**Cathepsin D (Lysosomal aspartyl peptidase), isoform CRA_a (HEL-S-130P) in Homo sapiens**

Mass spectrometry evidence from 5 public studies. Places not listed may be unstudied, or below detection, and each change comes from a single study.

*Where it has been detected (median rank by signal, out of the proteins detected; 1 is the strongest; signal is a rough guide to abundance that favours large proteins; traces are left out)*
craniopharyngioma | no. 150 of 5300 (1 study)
T2 cells | no. 1200 of 4700 (1 study)

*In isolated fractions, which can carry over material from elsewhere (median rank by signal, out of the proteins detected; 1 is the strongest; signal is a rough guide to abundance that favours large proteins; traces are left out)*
monocyte-derived macrophages, cell surface | no. 39 of 890 (1 study)
RPE-1 cells, culture medium | no. 43 of 410 (1 study)
RPE-1 cells, cell-derived extracellular matrix | no. 320 of 1200 (1 study)

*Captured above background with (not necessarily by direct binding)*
TLR7 probe vs IgG control — streptavidin pull-downs of cell-surface proximity-labelled human MEL562 melanoma cells — 9.8× (n=3)